## Troponin I, slow skeletal muscle (TNNI1) in Homo sapiens

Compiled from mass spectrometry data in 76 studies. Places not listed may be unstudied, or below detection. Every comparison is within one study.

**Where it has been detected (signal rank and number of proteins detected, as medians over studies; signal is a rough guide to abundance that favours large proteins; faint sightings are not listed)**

- soleus muscle | no. 8 of 4700 (2 studies, 1 to 15)
- type 1 skeletal muscle fibers | no. 11 of 1900 (1 study)
- skeletal muscle interstitial fluid | no. 13 of 380 (1 study)
- skeletal muscle fibers | no. 31 of 2200 (7 studies, 14 to 99)
- skeletal muscle | no. 36 of 2100 (17 studies, middle half 23 to 63)
- cardiac organoids | no. 68 of 5200 (2 studies, 64 to 72)
- cardiac microtissue | no. 77 of 3300 (1 study)
- muscle-tendon tissue | no. 92 of 3000 (1 study)
- iPSC-derived cardiomyocytes | no. 120 of 4600 (6 studies, 8 to 970)
- stem cell-derived cardiomyocyte aggregates | no. 140 of 4000 (1 study)
- type 2 skeletal muscle fibers | no. 150 of 1900 (1 study)
- iPSC-derived cardiac cells | no. 330 of 6800 (1 study)
- right atrial appendage | no. 260 of 3900 (1 study)
- thyroid | no. 260 of 2200 (1 study)
- interventricular septum | no. 410 of 5400 (1 study)
- iPSC-derived cardioids | no. 400 of 4600 (1 study)
- tonsil | no. 300 of 2200 (1 study)
- skull bone marrow | no. 450 of 4300 (1 study)
- myotubes | no. 370 of 2500 (3 studies, 67 to 660)
- heart | no. 570 of 3500 (4 studies, 410 to 1300)
- intervertebral disc | no. 400 of 1400 (1 study)
- right atrium | no. 810 of 5200 (2 studies, 620 to 990)
- iPSC-derived myoblasts | no. 920 of 5700 (1 study)
- nucleus pulposus | no. 370 of 830 (1 study)
- inner annulus fibrosus | no. 440 of 970 (1 study)
- anus | no. 720 of 2600 (1 study)
- oral squamous cell carcinoma | no. 980 of 4600 (1 study)
- outer annulus fibrosus | no. 640 of 1500 (1 study)
- left atrial appendage | no. 780 of 2200 (1 study)
- myocardium | no. 970 of 2800 (1 study)
- left ventricle myocardium | no. 1000 of 2800 (1 study)
- left ventricle | no. 1500 of 5000 (5 studies, 910 to 2400)
- skull | no. 1500 of 5100 (1 study)
- pelvis | no. 1800 of 5400 (1 study)
- decidua | no. 1100 of 1900 (1 study)
- feces (microbial community with Homo sapiens) | no. 1100 of 1600 (1 study)
- pelvis bone marrow | no. 2000 of 5500 (1 study)
- head and neck squamous cell carcinoma tumor | no. 2700 of 9200 (1 study)
- thyroid gland | no. 1800 of 4000 (1 study)
- myoblasts | no. 1400 of 2000 (1 study)
- left atrium | no. 2300 of 5300 (1 study)
- MO3.13 cells | no. 2000 of 3100 (1 study)
- skeletal muscle myotubes | no. 2200 of 3600 (1 study)
- midbrain organoids | no. 3600 of 6300 (1 study)
- metastatic pancreatic ductal adenocarcinoma tumor | no. 4300 of 7000 (1 study)

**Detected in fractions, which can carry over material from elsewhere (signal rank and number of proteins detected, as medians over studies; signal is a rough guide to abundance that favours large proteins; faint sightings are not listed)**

- skeletal muscle, mitochondria-enriched fraction | no. 97 of 1100 (1 study)
- myotubes, culture medium | no. 240 of 2500 (1 study)
- myoblasts, membranes | no. 620 of 3000 (1 study)

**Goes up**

- day 60 vs day 5 of maturation, wild type [human iPSC-derived cardiomyocytes]: 21x (n=3)
- day 60 vs day 5 of maturation, cTnC D65A mutant [human iPSC-derived cardiomyocytes]: 9.3x (n=3)
- differentiation day 1 (24 h) vs proliferating myoblasts (day -1) [immortalized human KM155C25 skeletal muscle satellite cells]: 1.6x (n=3)
- differentiation day 2 (48 h) vs proliferating myoblasts (day -1) [immortalized human KM155C25 skeletal muscle satellite cells]: 3.8x (n=3)
- differentiation day 3 (72 h) vs proliferating myoblasts (day -1) [immortalized human KM155C25 skeletal muscle satellite cells]: 7.9x (n=3)
- differentiation day 4 (96 h) vs proliferating myoblasts (day -1) [immortalized human KM155C25 skeletal muscle satellite cells]: 9.2x (n=3)
- PMA (96 h) vs untreated [human MO3.13 oligodendroglial cell line]: quantified only in PMA 96 h (n=3)
- PMA vs untreated [human MO3.13 oligodendroglial cell line]: 5.1x (n=3)
- differentiation medium vs proliferation medium [immortalized human skeletal muscle cells (7304.1 line) in differentiation medium vs immortalized human skeletal muscle cells (7304.1 line) in proliferation medium]: 4.4x (n=3)
- IGF1 supplementation vs none, day 3 of differentiation [primary human myotubes differentiated in culture from skeletal muscle myoblasts in serum-free medium]: 2.4x (n=4)
- IGF1 supplementation vs none, day 5 of differentiation [primary human myotubes differentiated in culture from skeletal muscle myoblasts in serum-free medium]: 1.6x (n=4)
- day 10 vs day 1 of differentiation, without IGF1 [primary human myotubes differentiated in culture from skeletal muscle myoblasts in serum-free medium]: 6.5x (n=4)
- day 10 vs day 1 of differentiation, with IGF1 [primary human myotubes differentiated in culture from skeletal muscle myoblasts in serum-free medium]: 7.3x (n=4)

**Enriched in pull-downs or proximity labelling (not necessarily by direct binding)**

- ZNF436-TurboID pull-down vs GFP control pull-down, both with biotin [streptavidin pull-downs from human embryonic stem cell-derived ventricular cardiomyocytes]: 2.1x (n=2)

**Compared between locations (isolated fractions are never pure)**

- type II vs type I fibers, before training [Homo sapiens skeletal muscle]: 53x lower (n=12)
- type II vs type I fibers, before training [Homo sapiens skeletal muscle]: 38x lower (n=12)
- fast-twitch vs slow-twitch fibers, before training [Homo sapiens skeletal muscle fibers]: 120x lower (n=5)
- type 2 vs type 1 fibres, before training [Homo sapiens]: 20x lower (n=5)

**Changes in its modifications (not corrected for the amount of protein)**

- K182 ubiquitylation (GlyGly on lysine) (P19237): atrial fibrillation vs sinus rhythm [left atrial appendage tissue of patients undergoing cardiac valve surgery]: 1.5x lower (n=3)